V-type proton ATPase subunit D (Atp6v1d) in Mus musculus [P57746] (entries 1 to 207 of 414)

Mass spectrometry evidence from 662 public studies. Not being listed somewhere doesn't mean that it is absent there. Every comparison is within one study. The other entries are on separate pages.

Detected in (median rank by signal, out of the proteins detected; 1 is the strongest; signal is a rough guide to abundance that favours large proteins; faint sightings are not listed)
- primary neurons; #250 of 9200 (1 study)
- kidney tubules; #330 of 6100 (2 studies)
- mixed forebrain culture; #290 of 3300 (1 study)
- corpus callosum; #380 of 5100 (2 studies, 370 to 380)
- frontal cortex; #360 of 4200 (3 studies, 310 to 600)
- prefrontal cortex; #440 of 5600 (4 studies, 380 to 690)
- thalamus; #440 of 5200 (2 studies, 360 to 510)
- Hoxb8-derived macrophages; #460 of 5100 (2 studies, 440 to 480)
- medial prefrontal cortex; #320 of 2400 (1 study)
- Purkinje cells; #340 of 2600 (1 study)
- hippocampus; #420 of 4000 (48 studies, middle half 320 to 540)
- bone marrow inflammatory monocytes; #540 of 6700 (1 study)
- osteoclasts; #390 of 3400 (1 study)
- cerebral cortex; #450 of 4400 (16 studies, middle half 330 to 740)
- cultured hippocampal neurons; #450 of 4400 (1 study)
- brain; #450 of 4400 (47 studies, middle half 340 to 630)
- cortex; #400 of 3400 (4 studies, 300 to 1300)
- hippocampal neurons; #600 of 7300 (2 studies, 600 to 610)
- striatum; #500 of 4700 (11 studies, middle half 410 to 770)
- cultured microglia; #620 of 7000 (1 study)
- hippocampal CA pyramidal cell layer; #460 of 3800 (1 study)
- hippocampal graft (Homo sapiens with Mus musculus); #650 of 7600 (1 study)
- olfactory bulb; #460 of 3600 (3 studies, 150 to 830)
- neural retina; #600 of 6200 (2 studies, 580 to 620)
- macrophages; #570 of 5500 (2 studies, 300 to 840)
- hypothalamus; #500 of 3900 (9 studies, middle half 410 to 670)
- cerebellum; #490 of 3400 (13 studies, middle half 360 to 730)
- motor cortex; #400 of 2100 (1 study)
- medial forebrain bundle; #340 of 1500 (1 study)
- brainstem; #630 of 5000 (2 studies, 560 to 700)
- kidney; #620 of 4600 (28 studies, middle half 540 to 720)
- caudate putamen; #350 of 1500 (1 study)
- bone marrow-derived dendritic cells (Mus musculus with Murine coronavirus); #480 of 2600 (1 study)
- dentate gyrus granule cell layer; #590 of 3700 (1 study)
- spinal cord; #550 of 3300 (5 studies, 310 to 810)
- alveolar macrophages; #620 of 4000 (1 study)
- ventral mesencephalon; #380 of 1500 (1 study)
- nucleus accumbens; #440 of 1900 (3 studies, 340 to 530)
- BV-2 cells; #820 of 6000 (5 studies, 420 to 2600)
- retina; #600 of 3000 (16 studies, middle half 470 to 700)
- peritoneal macrophages; #900 of 6800 (1 study)
- immortalized macrophages; #640 of 3400 (2 studies, 510 to 780)
- dentate gyrus; #710 of 3800 (2 studies, 660 to 760)
- visceral adipose tissue; #1100 of 8700 (1 study)
- ventral tegmental area; #670 of 3200 (1 study)
- paw skin; #980 of 6900 (2 studies, 470 to 1500)
- circle of Willis; #760 of 4000 (1 study)
- peripheral nerve; #650 of 2900 (1 study)
- forebrain excitatory neurons; #830 of 4700 (1 study)
- spinal cord macrophages; #1200 of 8400 (1 study)
- bone marrow-derived macrophages (Mus musculus with Mycobacterium avium); #600 of 2100 (1 study)
- cancer-associated fibroblasts; #960 of 5500 (1 study)
- kidney cortex; #540 of 1700 (2 studies, 460 to 620)
- cone photoreceptors; #440 of 1100 (1 study)
- bone marrow-derived macrophages; #790 of 3600 (13 studies, middle half 660 to 1000)
- splenic red pulp macrophages; #1100 of 6400 (1 study)
- subcutaneous adipose tissue; #1300 of 8700 (1 study)
- pancreatic islets; #1100 of 5700 (6 studies, 360 to 2200)
- late 2-cell embryo; #1000 of 5200 (2 studies, 910 to 1200)
- pluripotent stem cells; #1200 of 7000 (1 study)
- immortalized bone marrow-derived macrophages; #960 of 4400 (5 studies, 360 to 1600)
- forebrain; #1000 of 4700 (2 studies, 240 to 1800)
- gonadal white adipocytes; #1300 of 7600 (1 study)
- kidney (Mus musculus with Mouse kidney parvovirus); #680 of 2100 (1 study)
- preosteoclasts; #1100 of 5600 (1 study)
- cortical neurons; #1000 of 4900 (9 studies, middle half 740 to 1500)
- bone marrow-derived dendritic cells; #810 of 2900 (2 studies, 490 to 1100)
- late 1-cell embryo; #1100 of 5200 (2 studies, 990 to 1300)
- MII oocytes; #1100 of 5200 (3 studies, 1000 to 1300)
- γδT17 cells; #1200 of 6100 (1 study)
- cortico-hippocampal neurons; #1000 of 3800 (1 study)
- lung fibroblasts; #1400 of 7100 (1 study)
- back skin dermis; #720 of 1900 (1 study)
- 8-cell embryo; #1000 of 3900 (2 studies, 1000 to 1100)
- liver-recruited macrophages; #1100 of 4600 (1 study)
- cortical cultures (Mus musculus with Human alphaherpesvirus 1); #1100 of 4100 (1 study)
- hippocampal slice culture; #720 of 1800 (1 study)
- rod photoreceptors; #560 of 1100 (1 study)
- B16-F10 cells; #1500 of 7400 (1 study)
- B16 cells; #1300 of 5600 (1 study)
- ear dermis; #780 of 2000 (1 study)
- epididymal white adipose tissue; #1200 of 4800 (5 studies, 1100 to 3700)
- Hoxb8-derived neutrophils; #1100 of 3900 (1 study)
- round spermatids; #1400 of 6100 (2 studies, 1300 to 1500)
- cortical cultures; #1200 of 4200 (1 study)
- mast cells; #1500 of 6600 (1 study)
- glomerulus; #1200 of 4200 (5 studies, 940 to 2600)
- suprachiasmatic nucleus; #730 of 1500 (1 study)
- hematopoietic progenitor cells; #1500 of 6600 (1 study)
- abscess interface (Mus musculus with Staphylococcus aureus); #920 of 2200 (1 study)
- spermatocytes; #1600 of 7000 (1 study)
- pulmonary artery smooth muscle cells; #940 of 2200 (1 study)
- neuroblastoma tumor; #1800 of 8200 (2 studies, 1800 to 1900)
- liver sinusoidal endothelial cells; #1600 of 6500 (1 study)
- dorsal root ganglion; #1800 of 7900 (3 studies, 1500 to 1900)
- N9 microglia; #1600 of 6300 (1 study)
- urine; #920 of 2000 (1 study)
- Y1 cells; #1200 of 3400 (1 study)
- kidney glomerulus; #2000 of 8800 (1 study)
- 3T3-L1 adipocytes; #1100 of 3000 (1 study)
- sciatic nerve; #1600 of 5500 (6 studies, 1100 to 2000)
- lung neutrophils; #1300 of 4000 (2 studies, 770 to 1900)
- RAW264.7 cells; #1500 of 5100 (4 studies, 470 to 2200)
- bone marrow neutrophils; #1400 of 4100 (2 studies, 1000 to 1700)
- lung tumor; #1500 of 5000 (2 studies, 1300 to 1700)
- synovial fluid cells; #1200 of 3100 (1 study)
- AML cells; #1700 of 5600 (1 study)
- pancreas; #1900 of 7400 (2 studies, 1800 to 2000)
- brown adipose tissue; #1600 of 5300 (6 studies, 960 to 2400)
- lens fiber cells; #1100 of 2300 (1 study)
- T-cell blasts; #1500 of 4100 (1 study)
- GT1-7 cells; #1400 of 3700 (1 study)
- monocytic MDSCs; #980 of 1900 (1 study)
- brain endothelial cells; #1600 of 4900 (4 studies, 1000 to 2100)
- bone marrow; #2000 of 7600 (2 studies, 1500 to 2600)
- RAW264.7 cells (Mus musculus with Streptococcus suis); #1200 of 2800 (1 study)
- 4-cell embryo; #1100 of 2000 (3 studies, 960 to 1100)
- cortical neurons (Mus musculus with West Nile virus); #1600 of 4800 (1 study)
- spermatogonia; #1800 of 5900 (2 studies, 1700 to 1900)
- sperm; #1500 of 4200 (3 studies, 1400 to 1700)
- peritoneal exudate cells; #1600 of 4700 (1 study)
- dorsal root ganglion macrophages; #1000 of 1900 (1 study)
- MIN6 cells; #1800 of 5600 (2 studies, 1200 to 2500)
- thymus; #2200 of 7800 (3 studies, 2000 to 2800)
- 1-cell embryo; #1100 of 2000 (2 studies, 1000 to 1200)
- bone marrow monocytes; #1600 of 4100 (1 study)
- embryo; #1900 of 5400 (2 studies, 1000 to 2700)
- embryonic cerebral cortex; #2000 of 6200 (2 studies, 1900 to 2100)
- BMA3.1A7 cells; #1900 of 5500 (1 study)
- metaphase II oocytes; #1000 of 1600 (1 study)
- adipose tissue; #2100 of 6500 (1 study)
- C2C12 cells; #2000 of 6100 (2 studies, 1800 to 2300)
- full-grown oocytes; #1200 of 2200 (1 study)
- femur; #2000 of 6200 (1 study)
- forearm bone; #2100 of 6400 (1 study)
- J774A.1 cells; #2000 of 5900 (1 study)
- oocytes; #1600 of 3700 (3 studies, 1200 to 1600)
- IMG microglial cells; #2300 of 7700 (2 studies, 1700 to 2900)
- type II pneumocytes; #1100 of 1600 (1 study)
- blastocyst; #1800 of 4400 (3 studies, 1600 to 2000)
- NSC-34 cells; #2100 of 6300 (1 study)
- gonadal adipose tissue; #2100 of 6400 (1 study)
- 2-cell embryo; #1100 of 1800 (2 studies, 980 to 1300)
- pericytes; #1900 of 5000 (1 study)
- bEnd.3 cells; #2000 of 5300 (2 studies, 1900 to 2000)
- microglia; #2000 of 5600 (8 studies, middle half 1100 to 2200)
- kidney abscess (Mus musculus with Staphylococcus aureus); #1200 of 2100 (1 study)
- glomeruli; #2700 of 9700 (1 study)
- reticulocytes; #1200 of 1900 (1 study)
- calvaria; #1900 of 4600 (1 study)
- cortical GFP-negative cells; #1700 of 3900 (2 studies, 1300 to 2200)
- Neuro-2a cells; #2000 of 5200 (4 studies, 880 to 2200)
- spleen; #2300 of 7000 (10 studies, middle half 2000 to 2500)
- gastric epithelial cells; #1800 of 4400 (1 study)
- skin; #1400 of 2700 (3 studies, 1200 to 2200)
- large intestine; #2400 of 7300 (1 study)
- pelvis; #2200 of 6100 (1 study)
- LM3 cells; #2100 of 5800 (1 study)
- lung; #2100 of 5800 (17 studies, middle half 1800 to 2500)
- neural progenitor cells; #1900 of 4600 (2 studies, 1600 to 2300)
- spinal cord stem cell cultures; #2000 of 4900 (1 study)
- small cell lung cancer cells; #2200 of 5700 (1 study)
- astrocytes; #2400 of 6800 (2 studies, 1500 to 3200)
- intestine; #2500 of 7600 (3 studies, 1200 to 2600)
- stomach; #2600 of 7700 (3 studies, 2100 to 2800)
- peritoneal mast cells; #2000 of 4700 (1 study)
- blood myeloid cells; #2300 of 6000 (1 study)
- reprogrammed hepatocytes; #1800 of 3800 (1 study)
- embryonic stem cells; #2100 of 5100 (22 studies, middle half 1900 to 2700)
- tibialis anterior muscle; #1300 of 1900 (1 study)
- C2C12 myotubes; #1800 of 3800 (3 studies, 630 to 3300)
- cardiac endothelial cells; #1400 of 2100 (1 study)
- cortical astrocytes; #2500 of 6500 (1 study)
- leukemia stem cells; #2400 of 6100 (2 studies, 2100 to 2700)
- lens; #1700 of 3100 (2 studies, 1500 to 1900)
- sublingual gland; #1900 of 3900 (1 study)
- small intestine; #2400 of 6000 (2 studies, 2300 to 2500)
- Th17 cells; #2100 of 4600 (2 studies, 2100 to 2200)
- embryonic fibroblasts; #2500 of 6400 (20 studies, middle half 2200 to 3400)
- testis; #2400 of 5500 (8 studies, middle half 2000 to 2500)
- tenocytes; #2500 of 6200 (1 study)
- lung adenocarcinoma cells; #2400 of 5500 (1 study)
- ML-1 cells; #2700 of 7000 (1 study)
- submandibular gland; #2000 of 3900 (1 study)
- natural killer cells; #2200 of 4600 (2 studies, 1600 to 2700)
- neural stem cells; #2100 of 4000 (3 studies, 1400 to 2600)
- lymph node T cells; #2700 of 7000 (1 study)
- primary myoblasts; #2500 of 6000 (1 study)
- oocytes and preimplantation embryos; #1700 of 2600 (1 study)
- AML12 cells; #2100 of 4100 (3 studies, 1600 to 2300)
- CD8+ T cells; #2700 of 6700 (12 studies, middle half 2500 to 3200)
- colon (Mus musculus with Citrobacter rodentium); #2300 of 4700 (1 study)
- calvarial osteoblasts; #2300 of 4800 (1 study)
- alveolar type 2 cells; #2000 of 3700 (1 study)
- retinal progenitor cells; #2300 of 4700 (1 study)
- thoracic aorta; #3000 of 7900 (1 study)
- NIH-3T3 cells; #2400 of 5300 (6 studies, 1500 to 2900)
- Th2 cells; #2800 of 7200 (2 studies, 2700 to 3000)
- forepaw; #2000 of 3500 (1 study)
- intestinal crypts; #2200 of 4100 (1 study)
- saliva; #1800 of 2700 (1 study)
- colon epithelial cells; #2600 of 5800 (4 studies, 1600 to 4000)
- germinal vesicle oocytes; #2100 of 3800 (2 studies, 1000 to 3200)
- left atrium; #2500 of 5500 (1 study)
- cortical thymic epithelial cells; #1900 of 2900 (1 study)
- colon; #3000 of 7500 (5 studies, 1900 to 3600)
- intestinal epithelial cells; #3000 of 7300 (1 study)